## NES (Uncharacterized protein), Gallus gallus [H9L3P0]

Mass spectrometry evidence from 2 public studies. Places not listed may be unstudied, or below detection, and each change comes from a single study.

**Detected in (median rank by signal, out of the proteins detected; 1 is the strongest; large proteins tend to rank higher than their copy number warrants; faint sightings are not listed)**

• skeletal muscle: rank 21 of 1000 (1 study)
• liver: rank 800 of 1200 (1 study)
• brain: rank 2400 of 6300 (1 study)